Rattus norvegicus Ppp1r3a (Protein phosphatase 1, regulatory subunit 3A)

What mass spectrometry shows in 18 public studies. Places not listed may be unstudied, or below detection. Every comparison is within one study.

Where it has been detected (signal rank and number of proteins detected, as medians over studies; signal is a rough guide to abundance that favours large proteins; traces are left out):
- plantaris muscle; #410 of 1100 (1 study)
- left ventricle; #910 of 5400 (1 study)
- right atrium; #1000 of 5700 (1 study)
- right ventricle; #990 of 5300 (1 study)
- left atrium; #1100 of 5600 (1 study)
- tibialis anterior muscle; #410 of 640 (1 study)
- skeletal muscle; #1000 of 3400 (1 study)
- heart; #1300 of 4200 (7 studies, 520 to 2500)
- heart left ventricle; #1500 of 3400 (3 studies, 1100 to 2100)
- cardiomyocytes; #3300 of 5500 (1 study)
- atrial cardiomyocytes; #3000 of 4400 (1 study)
- primitive heart tube; #4700 of 7100 (1 study)

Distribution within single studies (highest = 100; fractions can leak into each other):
- skeletal muscle 100

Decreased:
- Tbx18 transduction vs GFP transduction [neonatal rat ventricular myocytes in culture]: 1.9-fold (n=5)

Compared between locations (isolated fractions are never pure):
- leg muscle vs kidney [Rattus norvegicus]: quantified only in leg muscle (n=4)